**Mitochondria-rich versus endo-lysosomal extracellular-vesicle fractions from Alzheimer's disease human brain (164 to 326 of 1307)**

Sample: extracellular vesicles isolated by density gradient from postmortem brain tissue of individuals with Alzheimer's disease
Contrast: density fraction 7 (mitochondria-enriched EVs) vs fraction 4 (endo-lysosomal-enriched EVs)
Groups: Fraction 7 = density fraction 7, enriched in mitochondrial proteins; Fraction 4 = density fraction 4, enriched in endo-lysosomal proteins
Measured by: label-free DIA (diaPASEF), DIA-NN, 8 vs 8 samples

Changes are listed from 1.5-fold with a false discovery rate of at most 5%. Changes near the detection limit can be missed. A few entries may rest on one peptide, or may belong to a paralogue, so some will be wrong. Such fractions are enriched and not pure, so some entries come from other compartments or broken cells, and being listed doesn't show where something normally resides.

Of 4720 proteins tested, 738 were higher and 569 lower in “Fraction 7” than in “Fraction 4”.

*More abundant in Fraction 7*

| Gene | Factor | Consistent replicates |
| --- | --- | --- |
| NDUFA12 | 9.2x | 8/8 |
| DLAT | 9x | 8/8 |
| COX6C | 9x | 8/8 |
| OCIAD2 | 8.9x | 4/4 |
| NDUFB8 | 8.7x | 8/8 |
| TOMM22 | 8.7x | 7/7 |
| NDUFB4 | 8.7x | 8/8 |
| SLC25A18/SLC25A22 | 8.7x | 8/8 |
| COX6A1 | 8.6x | 8/8 |
| MT-ND4 | 8.5x | 8/8 |
| NDUFA1 | 8.5x | 8/8 |
| NDUFA10 | 8.4x | 8/8 |
| NDUFS6 | 8.4x | 8/8 |
| TMEM126A | 8.3x | 8/8 |
| NDUFV1 | 8.3x | 8/8 |
| COX5A | 8.3x | 8/8 |
| PHB1 | 8.2x | 8/8 |
| NDUFA8 | 8.2x | 8/8 |
| AK4 | 8.1x | 3/3 |
| MT-CO3 | 8.1x | 8/8 |
| TMEM143 | 8.1x | 7/7 |
| UQCRC2 | 8x | 8/8 |
| RMND1 | 8x | 2/2 |
| NDUFB7 | 8x | 7/7 |
| CHCHD6 | 7.9x | 7/7 |
| COX4I1 | 7.9x | 8/8 |
| TOMM40L | 7.9x | 8/8 |
| NDUFS2 | 7.7x | 8/8 |
| SHMT2 | 7.7x | 6/6 |
| UQCR10 | 7.6x | 8/8 |
| MT-CO1 | 7.5x | 7/7 |
| TIMM22 | 7.5x | 4/4 |
| HK1 | 7.5x | 8/8 |
| ATP5F1B | 7.5x | 8/8 |
| MTCH1 | 7.5x | 8/8 |
| TXNRD2 | 7.5x | 6/6 |
| PLGRKT | 7.5x | 5/5 |
| TMEM11 | 7.4x | 4/4 |
| MT-ND5 | 7.4x | 8/8 |
| APOOL | 7.4x | 6/6 |
| HSDL1 | 7.3x | 8/8 |
| PHB2 | 7.3x | 8/8 |
| TOMM40 | 7.2x | 8/8 |
| SLC25A36/SLC25A33 | 7.1x | 5/5 |
| UQCRQ | 7x | 8/8 |
| COX7A1 | 7x | 6/6 |
| SLC25A11 | 7x | 8/8 |
| MGST3 | 7x | 8/8 |
| UQCC1 | 7x | 4/4 |
| BPHL | 6.9x | 3/3 |
| HIPK2 | 6.6x | 8/8 |
| MTCH2 | 6.6x | 8/8 |
| UQCRFS1 | 6.5x | 8/8 |
| NDUFA4 | 6.5x | 8/8 |
| SNPH | 6.4x | 8/8 |
| STOML2 | 6.2x | 7/7 |
| SLC25A12/SLC25A13 | 6.2x | 8/8 |
| LETMD1 | 6.2x | 4/4 |
| SDHC | 6.1x | 8/8 |
| ATP5F1D | 6.1x | 6/6 |
| ATP5F1A | 6x | 8/8 |
| SLC25A40 | 6x | 7/7 |
| SLC25A25 | 6x | 8/8 |
| SMDT1 | 6x | 4/4 |
| NDUFAB1 | 6x | 8/8 |
| NDUFC2 | 6x | 8/8 |
| EXOG | 5.9x | 4/4 |
| SLC25A27 | 5.9x | 7/7 |
| DNAJC11 | 5.9x | 8/8 |
| PTPMT1 | 5.9x | 8/8 |
| DNAJA3 | 5.8x | 4/4 |
| ACAD11 | 5.8x | 4/4 |
| CISD1 | 5.8x | 8/8 |
| IDH3A | 5.8x | 8/8 |
| GK | 5.7x | 7/7 |
| MTX2 | 5.6x | 8/8 |
| PDHX | 5.6x | 6/7 |
| PDHA1 | 5.6x | 8/8 |
| TOMM7 | 5.6x | 4/4 |
| TACO1 | 5.6x | 3/3 |
| LETM1 | 5.5x | 8/8 |

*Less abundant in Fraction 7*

| Gene | Factor | Consistent replicates |
| --- | --- | --- |
| WARS1 | 2.7x | 8/8 |
| RAP2C | 2.7x | 5/5 |
| CALD1 | 2.7x | 3/3 |
| PSIP1/HDGF/HDGFL2/… | 2.7x | 4/5 |
| CNR1 | 2.7x | 8/8 |
| ATP6V1B2 | 2.6x | 8/8 |
| MT3 | 2.6x | 8/8 |
| HMGB1 | 2.6x | 8/8 |
| FOLR2 | 2.6x | 7/7 |
| CD99 | 2.6x | 7/7 |
| PBLD | 2.6x | 5/5 |
| ATP6V1F | 2.6x | 8/8 |
| SLC24A2 | 2.6x | 8/8 |
| GPM6B | 2.5x | 7/8 |
| CHRM1 | 2.5x | 5/5 |
| CD44 | 2.5x | 8/8 |
| CAB39L | 2.5x | 8/8 |
| HDGFL3 | 2.5x | 8/8 |
| PSMB7 | 2.5x | 7/7 |
| GRB7 | 2.5x | 4/4 |
| B2M | 2.5x | 7/8 |
| CD163 | 2.5x | 6/6 |
| ATP6V1B1/ATP6V1B2 | 2.5x | 8/8 |
| PAM | 2.5x | 8/8 |
| ATOX1 | 2.5x | 8/8 |
| RHOB | 2.5x | 8/8 |
| HNMT | 2.5x | 5/6 |
| GMPPA | 2.5x | 5/7 |
| ARPP19 | 2.5x | 4/4 |
| NPDC1 | 2.5x | 6/7 |
| KHSRP | 2.5x | 5/5 |
| UBE2L6 | 2.5x | 5/5 |
| WASF3 | 2.4x | 6/7 |
| DKK3 | 2.4x | 8/8 |
| PCSK2 | 2.4x | 8/8 |
| SLC35F1 | 2.4x | 5/5 |
| MT2A/MT1E/MT1G/… | 2.4x | 8/8 |
| CEP41 | 2.4x | 7/7 |
| SGCB | 2.4x | 5/5 |
| DBI | 2.4x | 8/8 |
| S100A11 | 2.4x | 6/7 |
| GPM6A | 2.4x | 8/8 |
| APLP2 | 2.4x | 8/8 |
| FUBP1 | 2.4x | 4/4 |
| NUMBL | 2.4x | 6/7 |
| NDRG4 | 2.4x | 8/8 |
| MEAK7 | 2.4x | 8/8 |
| ARL15 | 2.4x | 7/7 |
| GALNT2 | 2.4x | 4/4 |
| SUSD2 | 2.4x | 8/8 |
| RAB8B | 2.3x | 8/8 |
| CALB2 | 2.3x | 8/8 |
| AMER2 | 2.3x | 8/8 |
| ABCG2 | 2.3x | 6/6 |
| HSPA1A/HSPA1B | 2.3x | 8/8 |
| BABAM2 | 2.3x | 7/8 |
| RGS17 | 2.3x | 5/6 |
| ICA1L | 2.3x | 5/6 |
| CIAPIN1 | 2.3x | 4/4 |
| CPE | 2.3x | 8/8 |
| RAB5C | 2.3x | 8/8 |
| RRAS | 2.3x | 8/8 |
| TKFC | 2.3x | 8/8 |
| TPPP3 | 2.3x | 8/8 |
| TUBB/TUBB4B/TUBB3/… | 2.3x | 8/8 |
| ALPL | 2.3x | 8/8 |
| PCDH1 | 2.3x | 8/8 |
| SERBP1 | 2.3x | 7/7 |
| CHGB | 2.3x | 6/6 |
| PPM1H | 2.2x | 8/8 |
| SCAMP1 | 2.2x | 8/8 |
| WASF1 | 2.2x | 8/8 |
| FCGBP | 2.2x | 4/4 |
| SEPTIN5 | 2.2x | 8/8 |
| TMEM181 | 2.2x | 5/6 |
| PGP | 2.2x | 7/7 |
| LSM1 | 2.2x | 5/5 |
| TSPAN13 | 2.2x | 6/7 |
| GMDS | 2.2x | 8/8 |
| M6PR | 2.2x | 8/8 |
| RPS6 | 2.2x | 4/4 |
| MPI | 2.2x | 8/8 |